Metabolites detected in serum of 7-week-old vehicle-treated control mice (Mus musculus) (1 to 316 of 633)

Serum was collected at ZT8 by cardiac puncture from male mice that received a vehicle injection at 15 days of age. These mice were fed a high-fat diet from 4 weeks of age, the same diet given to the streptozotocin-treated STAM-model mice they serve as controls for. Untargeted HILIC LC-MS in positive ion mode was used to detect metabolites.

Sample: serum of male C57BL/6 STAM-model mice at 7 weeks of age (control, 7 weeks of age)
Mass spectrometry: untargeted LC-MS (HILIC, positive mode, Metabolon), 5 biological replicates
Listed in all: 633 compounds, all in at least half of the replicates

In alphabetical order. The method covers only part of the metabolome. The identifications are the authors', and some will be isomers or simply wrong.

1,5-Anhydroglucitol
1-Methyl-4-imidazoleacetic acid
1-Methyl-5-imidazoleacetic acid
1-Methyladenosine
1-Methylhistamine
1-Methylhistidine
1-Methylinosine
1-Methylnicotinamide
1-Pyrroline-5-carboxylic acid
1-Ribosylimidazoleacetic acid (tentative)
12,13-DiHOME
12-HEPE
12-HETE
13-HODE or 9-HODE
14-HDoHE or 17-HDoHE
16-Hydroxypalmitic acid
2'-Deoxyuridine
2'-O-Methylcytidine
2,3-Dihydroxybutyric acid
2,3-Dihydroxyisovaleric acid
2,6-Dihydroxybenzoic acid
2-Amino-p-cresol sulfate
2-Aminoadipic acid
2-Aminobutyric acid
2-Aminoheptanoic acid
2-Aminooctanoic acid
2-Hydroxy-3-methylvaleric acid
2-Hydroxy-4-(methylthio)butanoic acid
2-Hydroxyadipic acid
2-Hydroxyarachidic acid (tentative)
2-Hydroxybutyric acid or 2-Hydroxyisobutyric acid
2-Hydroxydecanoic acid
2-Hydroxyisocaproic acid
2-Hydroxyisovaleric acid
2-Hydroxylauric acid
2-Hydroxyoleic acid
2-Hydroxypalmitic acid
2-Hydroxystearic acid
2-Ketogulonic acid
2-Methylbutyrylglycine
2-Methylcitric acid or Homocitric acid
2-O-Methylascorbic acid
2-Oxoadipic acid
2-Oxoarginine (tentative)
2-Oxoglutaric acid
3,4-Dihydroxybutyric acid
3-(4-Hydroxyphenyl)lactic acid
3-Amino-2-piperidone
3-Aminoisobutyric acid
3-Hydroxy-3-methylglutaric acid
3-Hydroxyadipic acid
3-Hydroxybutyric acid
3-Hydroxydecanoic acid
3-Hydroxydodecanoic acid
3-Hydroxyhexadecanoic acid
3-Hydroxyisovaleric acid
3-Hydroxyisovalerylcarnitine
3-Hydroxyoctanoic acid
3-Hydroxyoctanoylglycine
3-Hydroxyoleic acid (tentative)
3-Hydroxypropylmercapturic acid
3-Hydroxypyridine sulfate
3-Hydroxystearic acid
3-Hydroxysuberic acid
3-Hydroxytetradecanoic acid
3-Indoleglyoxylic acid
3-Methoxytyrosine
3-Methyl-2-oxobutanoic acid
3-Methylcrotonylglycine
3-Methylcytidine
3-Methylglutaconic acid
3-Methylhistidine
3-Phosphoglyceric acid
3-Ureidoisobutyric acid
3-Ureidopropionic acid
4-Acetamidobutanoic acid
4-Guanidinobutanoic acid
4-Hydroxyhippuric acid
4-Hydroxyphenylacetic acid sulfate
4-Hydroxyphenylpyruvic acid
4-Methylcatechol sulfate
4-Methylhexanoylglycine
4-Pyridoxic acid
4-Vinylguaiacol sulfate
4-Vinylphenol sulfate
5'-Methylthioadenosine
5,6-Dihydrouridine
5-(Galactosylhydroxy)lysine
5-Aminovaleric acid betaine
5-Hydroxyindoleacetic acid
5-Hydroxylysine
5-Methylcytidine
5-Methylthioribose (tentative)
7-Ketodeoxycholic acid
7-Methylguanine
7alpha-Hydroxy-3-oxo-4-cholestenoic acid
9,10-DiHOME
Aconitic acid
Adenine
Adenosine
Adipic acid
ADMA or SDMA
Alanine
Allantoic acid
Allantoin
alpha-Ketoglutaramate (tentative)
alpha-Tocopherol
AMP
Anserine
Anthranilic acid
Arabitol or Xylitol
Arabonic acid or Xylonic acid
Arachidonic acid
Arginine
Argininic acid (tentative)
Argininosuccinic acid
Ascorbic acid 3-sulfate (tentative)
Asparagine
Aspartic acid
beta-Alanine
Betaine
Biliverdin
Biopterin
Butyric acid or Isobutyric acid
Butyrylglycine
C-Glycosyltryptophan
Campesterol
CAR 10:0
CAR 10:0;OH
CAR 10:1
CAR 12:0
CAR 12:1
CAR 14:0
CAR 14:1 (tentative)
CAR 15:0 (tentative)
CAR 16:0
CAR 16:0;OH
CAR 16:1 (tentative)
CAR 17:0 (tentative)
CAR 18:0
CAR 18:1
CAR 18:1;DC (tentative)
CAR 18:1;OH
CAR 18:2 (tentative)
CAR 18:3 (tentative)
CAR 20:0 (tentative)
CAR 20:1 (tentative)
CAR 20:2 (tentative)
CAR 20:3 (tentative)
CAR 20:4
CAR 22:0 (tentative)
CAR 24:0 (tentative)
CAR 24:1 (tentative)
CAR 2:0
CAR 3:0
CAR 3:0;DC
CAR 4:0
CAR 4:0;OH
CAR 5:0
CAR 6:0
CAR 6:0;DC
CAR 8:0
CAR 8:0;OH
Carboxyethyl-GABA
Carnitine
Carnosine
Cer 18:0;O2/16:0
Cer 18:0;O3/16:0
Cer 18:1;O2/16:0
Cer 18:1;O2/18:0 (tentative)
Cer 18:2;O2/16:0 (tentative)
Cer 18:2;O2/22:0 (tentative)
Cer 38:1;O2 (tentative)
Cer 42:3;O2 (tentative)
Cholesterol
Cholesterol sulfate
Cholic acid
Choline
Cinnamoylglycine
cis-3,4-Methyleneheptanoylcarnitine
Citric acid
Citronellic acid
Citrulline
CMP
Corticosterone
Creatine
Creatinine
Cystathionine
Cysteine
Cysteine-glutathione disulfide
Cysteinylglycine disulfide (tentative)
Cystine
Cytidine
Cytosine
Decadienedioic acid (tentative)
Deoxycarnitine
Deoxycytidine
DG 16:0_18:1 (tentative)
DG 16:0_18:2 (tentative)
DG 16:0_20:4 (tentative)
DG 16:0_22:6 (tentative)
DG 16:1_20:4 (tentative)
DG 18:0/20:4 (tentative)
DG 18:0_18:2 (tentative)
DG 18:1_18:1 (tentative)
DG 18:1_18:2
DG 18:1_20:4 (tentative)
DG 18:2_18:2 (tentative)
DG 18:2_18:3 (tentative)
DG 18:2_20:4 (tentative)
DG 18:2_22:6 (tentative)
DG 34:3 (tentative)
DHA
Dihydrobiopterin
Dihydroorotic acid
Dihydroxyacetone phosphate
Dimethylglycine
Dodecanedioic acid
Eicosanedioic acid
EPA
Ergothioneine
Ethylmalonic acid
FA 10:0
FA 10:1
FA 10:1 (tentative)
FA 11:1
FA 12:0
FA 12:1
FA 12:2 (tentative)
FA 14:1
FA 15:0
FA 16:1;DC (tentative)
FA 16:2
FA 16:3
FA 17:0
FA 17:1
FA 18:3
FA 19:0
FA 19:1
FA 20:0
FA 20:1
FA 20:2
FA 20:3
FA 22:1
FA 22:2
FA 22:3
FA 22:3 (tentative)
FA 22:4
FA 22:5
FA 24:6
FA 6:0
FA 7:0
FA 8:0
FMN
Formiminoglutamic acid
Fructose
Fructosyllysine
gamma-Glutamyl-epsilon-lysine
gamma-Glutamylalanine
gamma-Glutamylcitrulline (tentative)
gamma-Glutamylglutamic acid
gamma-Glutamylglutamine
gamma-Glutamylglycine
gamma-Glutamylhistidine
gamma-Glutamylisoleucine (tentative)
gamma-Glutamylleucine
gamma-Glutamyllysine
gamma-Glutamylmethionine
gamma-Glutamylphenylalanine
gamma-Glutamylserine
gamma-Glutamylthreonine
gamma-Glutamyltryptophan
gamma-Glutamyltyrosine
gamma-Glutamylvaline
gamma-Tocopherol or beta-Tocopherol
Gluconic acid
Glucose
Glucuronic acid
Glutamic acid
Glutamine
Glutaric acid
Glutathione disulfide
Glyceric acid
Glycerol
Glycerol 3-phosphate
Glycerophosphocholine
Glycerophosphoethanolamine
Glycerophosphoglycerol
Glycerophosphoinositol (tentative)
Glycerophosphoserine (tentative)
Glycine
Glycolic acid
Glycylvaline
Guanidoacetic acid
Guanosine
Gulonic acid (tentative)
Heme
Heptadecanedioic acid
Hexadecanedioic acid
Hexanoylglycine
HexCer 16:1;O2/24:1 or HexCer 18:1;O2/22:1 (tentative)
HexCer 18:1;O2/16:0
HexCer 18:1;O2/18:0
HexCer 18:1;O2/23:1 or HexCer 17:1;O2/24:1 (tentative)
HexCer 18:1;O2/24:1 (tentative)
HexCer 18:2;O2/22:0 (tentative)
Hippuric acid
Histamine
Histidine
Homoarginine
Homocitrulline
Hydantoin-5-propionic acid
Hydroxyasparagine (tentative)
Hydroxytrimethyllysine (tentative)
Hypotaurine
Imidazoleacetic acid

The compounds are listed alphabetically rather than by abundance. They span central metabolism, lipids, acylcarnitines and gut-microbial conjugates.